## Insoluble proteome of DSSO-crosslinked mitochondria from human K-562 cells (rows 1–243 of 2680)

Mitochondria isolated from the human leukaemia cell line K-562 were crosslinked with the membrane-permeable, lysine-reactive reagent DSSO immediately after isolation, then lysed and separated into soluble and insoluble material. This page describes the insoluble part, which is expected to be rich in membrane proteins of the inner and outer mitochondrial membranes. Abundances come from ordinary linear peptides rather than crosslinked ones.

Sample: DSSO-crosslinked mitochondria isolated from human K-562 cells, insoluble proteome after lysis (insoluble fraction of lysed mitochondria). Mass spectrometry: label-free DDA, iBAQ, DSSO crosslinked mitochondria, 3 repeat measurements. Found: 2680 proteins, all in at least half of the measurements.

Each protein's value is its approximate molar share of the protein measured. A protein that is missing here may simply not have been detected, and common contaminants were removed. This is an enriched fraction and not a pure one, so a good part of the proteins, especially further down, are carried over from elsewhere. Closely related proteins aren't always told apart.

ATP5F1A  2.1%, known location: mitochondrion and cell membrane
H3C15  1.7%, known location: nucleus and chromosome
HSPE1  1.5%, known location: mitochondrion
H2BC9/H2BC15/H2BC4/…  1.4%, known location: nucleus and chromosome
ATP5F1B  1.4%, known location: mitochondrion
ATP5MG  1.1%, known location: mitochondrion
ATP5F1E/ATP5F1EP2  1.1%, known location: mitochondrion
HSPD1  1%, known location: mitochondrion
VDAC1  0.94%, known location: mitochondrion and cell membrane
ACTB  0.94%, known location: cytoplasm and cytoskeleton
PHB2  0.93%, known location: mitochondrion and cytoplasm
VDAC2  0.92%, known location: mitochondrion and membrane
SLC25A6  0.87%, known location: mitochondrion and membrane
ATP5F1C  0.87%, known location: mitochondrion
PHB1  0.86%, known location: mitochondrion and nucleus
H4C1  0.86%, known location: nucleus and chromosome
H2AC6/H2AC11/H2AC14/…  0.85%, known location: nucleus and chromosome
MDH2  0.84%, known location: mitochondrion
HSP90B1  0.81%, known location: endoplasmic reticulum and sarcoplasmic reticulum lumen
RPS27A/UBC/UBB/…  0.77%, known location: cytoplasm and nucleus
HSPA5  0.77%, known location: endoplasmic reticulum and melanosome
RAP1B/RAP1BL  0.72%, known location: cell membrane and cytoplasm
CALR  0.72%, known location: endoplasmic reticulum and cytoplasm
ATP5PO  0.68%, known location: mitochondrion
COX6C  0.65%, known location: mitochondrion
PPIB  0.65%, known location: virion and endoplasmic reticulum
SLC25A3  0.59%, known location: mitochondrion
CANX  0.52%, known location: endoplasmic reticulum and mitochondrion
ATP5PD  0.51%, known location: mitochondrion
PDIA6  0.49%, known location: endoplasmic reticulum and cell membrane
GNB2  0.49%, known location: cytoplasm and perinuclear region
COX5A  0.49%, known location: mitochondrion
GNG5  0.48%, known location: cell membrane
LRRC59  0.46%, known location: microsome membrane and endoplasmic reticulum
ATP5ME  0.46%, known location: mitochondrion
PDIA3  0.44%, known location: endoplasmic reticulum and melanosome
RAB7A  0.43%, known location: cytoplasmic vesicle and phagosome membrane
COX7A2  0.41%, known location: mitochondrion
HSPA9  0.41%, known location: mitochondrion and nucleus
TUBA1B  0.4%, known location: cytoplasm and cytoskeleton
MT-ATP6  0.39%, known location: mitochondrion
ATP5F1D  0.37%, known location: mitochondrion
CTSD  0.37%, known location: lysosome and melanosome
RAB11B  0.35%, known location: recycling endosome membrane and cytoplasmic vesicle
RAB1A  0.34%, known location: Golgi and endoplasmic reticulum
MSN  0.34%, known location: cell membrane and cytoplasm
RPLP2  0.33%
TUBB4B  0.33%, known location: cytoplasm and cytoskeleton
LAMP2  0.33%, known location: lysosome and endosome membrane
ATP5IF1  0.33%, known location: mitochondrion
TOMM40  0.32%, known location: mitochondrion
PPIA  0.32%, known location: cytoplasm and secreted
SLC25A5  0.31%, known location: mitochondrion and membrane
PRDX4  0.31%, known location: cytoplasm and endoplasmic reticulum
COMT  0.31%, known location: cytoplasm and cell membrane
EEF1A1/EEF1A1P5  0.31%, known location: cytoplasm and nucleus
PSAP  0.3%, known location: lysosome and secreted
TFRC  0.3%, known location: cell membrane and melanosome
EPB41L2  0.3%, known location: cytoplasm and cytoskeleton
RHOG  0.3%, known location: cell membrane
HSPA8  0.3%, known location: cytoplasm and melanosome
ATP5PB  0.29%, known location: mitochondrion
PRKCSH  0.29%, known location: endoplasmic reticulum
LAMTOR4  0.29%, known location: lysosome
PGRMC1  0.29%, known location: microsome membrane and smooth endoplasmic reticulum membrane
ERP29  0.29%, known location: endoplasmic reticulum and melanosome
ATP1A1  0.28%, known location: cell membrane and basolateral cell membrane
P4HB  0.28%, known location: endoplasmic reticulum and melanosome
RALB  0.28%, known location: cell membrane and midbody
RAC1  0.28%, known location: cell membrane and melanosome
ATP5PF  0.27%, known location: mitochondrion
VDAC3  0.27%, known location: mitochondrion and membrane
AIFM1  0.26%, known location: mitochondrion and cytoplasm
ATAD3A  0.26%, known location: mitochondrion
HADHB  0.25%, known location: mitochondrion and endoplasmic reticulum
COX5B  0.25%, known location: mitochondrion
COX4I1  0.25%, known location: mitochondrion
PPT1  0.25%, known location: lysosome and secreted
HADHA  0.24%, known location: mitochondrion
LAMTOR2  0.24%, known location: late endosome membrane and lysosome
UQCRB  0.24%, known location: mitochondrion
SLC1A5  0.24%, known location: cell membrane and melanosome
VAPA  0.24%, known location: endoplasmic reticulum and cell membrane
GNAI3  0.24%, known location: cytoplasm and cell membrane
RAB5C  0.23%, known location: cell membrane and early endosome membrane
SEC61B  0.23%, known location: endoplasmic reticulum
HSP90AB1  0.23%, known location: cytoplasm and melanosome
GAPDH  0.23%, known location: cytoplasm and cytosol
CAT  0.22%, known location: peroxisome
BSG  0.22%, known location: melanosome and cell membrane
TOMM20  0.22%, known location: mitochondrion
CTSC  0.22%, known location: lysosome
CHCHD3  0.21%, known location: mitochondrion and cytoplasm
SSBP1  0.21%, known location: mitochondrion
GANAB  0.2%, known location: endoplasmic reticulum and Golgi
RPL13  0.2%, known location: cytoplasm
RPL28  0.2%, known location: cytoplasm
RPLP1  0.2%
RPL21  0.2%, known location: cytoplasm and cytosol
RPL35A  0.19%, known location: cytoplasm
SFXN1  0.19%, known location: mitochondrion
ENO1  0.19%, known location: cytoplasm and cell membrane
RAB35  0.19%, known location: cell membrane and membrane
RAB27A  0.19%, known location: membrane and melanosome
RAB4A  0.19%, known location: membrane and cytoplasm
UQCRC2  0.19%, known location: mitochondrion
SLC3A2  0.19%, known location: apical cell membrane and cell membrane
LAMTOR5  0.18%, known location: lysosome and cytoplasm
H1-2  0.18%, known location: nucleus and chromosome
RPL34  0.18%, known location: cytoplasm and cytosol
SDHB  0.18%, known location: mitochondrion
RPN1  0.18%, known location: endoplasmic reticulum and melanosome
RPL35  0.18%, known location: cytoplasm
UQCRC1  0.18%, known location: mitochondrion
SSR4  0.17%, known location: endoplasmic reticulum
RPL19  0.17%, known location: cytoplasm
MPP1  0.17%, known location: cell membrane and cell projection
MT-CO2  0.17%, known location: mitochondrion
SDHA  0.17%, known location: mitochondrion
VAMP8  0.17%, known location: lysosome and early endosome membrane
ATP5MF  0.17%, known location: mitochondrion
ATP2A2  0.17%, known location: endoplasmic reticulum and sarcoplasmic reticulum membrane
CALM3/CALM2/CALM1  0.17%, known location: cytoplasm and cytoskeleton
CHCHD2/CHCHD2P9  0.17%, known location: nucleus and mitochondrion
CD59  0.17%, known location: cell membrane and secreted
TOMM22  0.17%, known location: mitochondrion
DDOST  0.17%, known location: endoplasmic reticulum
RPL7  0.16%, known location: cytoplasm
CTSZ  0.16%, known location: lysosome
PRDX1  0.16%, known location: cytoplasm and melanosome
SUB1  0.16%, known location: nucleus
GNB1  0.16%
NDUFA4  0.16%, known location: mitochondrion
NEDD8  0.16%, known location: nucleus
COX7C  0.16%, known location: mitochondrion
IMMT  0.16%, known location: mitochondrion
RPL30  0.16%, known location: cytoplasm
RPL14  0.16%, known location: cytoplasm
TUBB  0.15%, known location: cytoplasm and cytoskeleton
RPL7A  0.15%, known location: cytoplasm
CTSH  0.15%, known location: lysosome
PGAM5  0.15%, known location: mitochondrion
RHOA  0.15%, known location: cell membrane and cytoplasm
LDHA  0.15%, known location: cytoplasm
SPCS2  0.15%, known location: endoplasmic reticulum
ATP5MJ  0.15%, known location: mitochondrion
RPL23A  0.15%, known location: cytoplasm and nucleus
LMAN1  0.15%, known location: endoplasmic reticulum and Golgi
TIMM9  0.15%, known location: mitochondrion
UQCRFS1/UQCRFS1P1  0.15%, known location: mitochondrion
MICOS13  0.15%, known location: mitochondrion
RPL32  0.15%, known location: cytoplasm
ERP44  0.15%, known location: endoplasmic reticulum
RAB6A  0.14%, known location: Golgi and cytoplasmic vesicle
TUFM  0.14%, known location: mitochondrion
SLC25A1  0.14%, known location: mitochondrion
RPL4  0.14%, known location: cytoplasm
SPCS3  0.14%, known location: endoplasmic reticulum
NDUFA5  0.14%, known location: mitochondrion
CFL1  0.14%, known location: nucleus and cytoplasm
ACSL3  0.14%, known location: mitochondrion and peroxisome
ATP6V1E1  0.14%, known location: apical cell membrane and cytoplasmic vesicle
ANXA2/ANXA2P2  0.14%, known location: secreted and extracellular space
PDIA4  0.14%, known location: endoplasmic reticulum and melanosome
RPL6  0.14%, known location: cytoplasm and cytosol
GGH  0.14%, known location: secreted and extracellular space
SLIRP  0.14%, known location: mitochondrion and nucleus
RPL26/RPL26L1  0.13%, known location: cytoplasm
HSD17B4  0.13%, known location: peroxisome
RPLP0/RPLP0P6  0.13%, known location: nucleus and cytoplasm
RPL12  0.13%, known location: cytoplasm
BANF1  0.13%, known location: nucleus and chromosome
ATP6V1B2  0.13%, known location: apical cell membrane and melanosome
CISD2  0.13%, known location: endoplasmic reticulum and mitochondrion
LAMP1  0.13%, known location: lysosome and endosome membrane
LAMTOR1  0.13%, known location: lysosome and late endosome membrane
RPL3  0.12%, known location: nucleus and nucleolus
PLD3  0.12%, known location: endoplasmic reticulum and lysosome
CS  0.12%, known location: mitochondrion
CYCS  0.12%, known location: mitochondrion
TXNDC5  0.12%, known location: endoplasmic reticulum
RPL37A  0.12%, known location: cytoplasm
RPS25  0.12%, known location: cytoplasm
RPL31  0.12%, known location: cytoplasm
NDUFAF2  0.12%, known location: mitochondrion
RAB8A  0.12%, known location: cell membrane and Golgi
PFN1  0.12%, known location: cytoplasm and cytoskeleton
LRPPRC  0.12%, known location: mitochondrion and nucleus
PRDX3  0.12%, known location: mitochondrion and cytoplasm
RPL27A  0.11%, known location: cytoplasm
MRPL12  0.11%, known location: mitochondrion
SHMT2  0.11%, known location: mitochondrion and cytoplasm
BCAP31  0.11%, known location: endoplasmic reticulum
LDHB  0.11%, known location: cytoplasm and mitochondrion
RPL15  0.11%, known location: cytoplasm
CHCHD4  0.11%, known location: mitochondrion
MICOS10  0.11%, known location: mitochondrion
SERPINH1  0.11%, known location: endoplasmic reticulum
HSD17B10  0.11%, known location: mitochondrion
TMED2  0.11%, known location: cytoplasmic vesicle membrane and cytoplasmic vesicle
EMD  0.11%, known location: nucleus
RPL24  0.11%, known location: cytoplasm
ELOVL1  0.11%, known location: endoplasmic reticulum
SDF2L1  0.11%, known location: endoplasmic reticulum
RPL5  0.11%, known location: cytoplasm and nucleus
RPL18  0.11%, known location: cytoplasm and cytosol
CTSB  0.11%, known location: lysosome and melanosome
CYC1  0.11%, known location: mitochondrion
ETFB  0.11%, known location: mitochondrion
SLC35A4  0.11%, known location: mitochondrion
ATP5MK  0.11%, known location: mitochondrion
RAB10  0.11%, known location: cytoplasmic vesicle membrane and Golgi
NDUFB4  0.11%, known location: mitochondrion
RPN2  0.11%, known location: endoplasmic reticulum
RPL29  0.1%, known location: cytoplasm
MGST2  0.1%, known location: endoplasmic reticulum and microsome membrane
SSR1  0.1%, known location: endoplasmic reticulum
TMED10  0.1%, known location: endoplasmic reticulum and Golgi
TRAP1  0.1%, known location: mitochondrion
NDUFS5  0.1%, known location: mitochondrion
TXN  0.1%, known location: nucleus and cytoplasm
NDUFB10  0.1%, known location: mitochondrion
FLOT2  0.1%, known location: cell membrane and membrane
ATP6V1A  0.1%, known location: cytoplasm and cytosol
TMX1  0.1%, known location: endoplasmic reticulum and mitochondrion
RPL22  0.1%, known location: cytoplasm
EPB41  0.1%, known location: cytoplasm and cytoskeleton
TIMM50  0.1%, known location: mitochondrion and nucleus
MARCKSL1  0.099%, known location: cytoplasm and cytoskeleton
RPL13A  0.099%, known location: cytoplasm
SEC61G  0.098%, known location: endoplasmic reticulum
TOMM70  0.097%, known location: mitochondrion
CCDC47  0.096%, known location: endoplasmic reticulum and rough endoplasmic reticulum membrane
RAN  0.096%, known location: nucleus and cytoplasm
NCLN  0.096%, known location: endoplasmic reticulum
ATP6V1G1  0.095%, known location: apical cell membrane
HEXA  0.095%, known location: lysosome
AP2S1  0.095%, known location: cell membrane and membrane
NSDHL  0.094%, known location: endoplasmic reticulum and lipid droplet
RPL38  0.094%, known location: cytoplasm
HEXB  0.094%, known location: lysosome and cytoplasmic vesicle
NDUFB1  0.094%, known location: mitochondrion
YWHAG  0.094%, known location: cytoplasm and cytosol

Subunits of ATP synthase, cytochrome c oxidase, the ADP/ATP and phosphate carriers, VDAC1 and VDAC2, the prohibitins and TOM40 rank high, reflecting the mitochondrial membranes. Membrane proteins of other organelles also appear, including calnexin and LRRC59 from the ER, LAMP2 from lysosomes and several Rab GTPases, along with histones, so the preparation is not pure mitochondria. Matrix proteins such as HSPE1 and MDH2 are still present, possibly held in aggregates by crosslinking.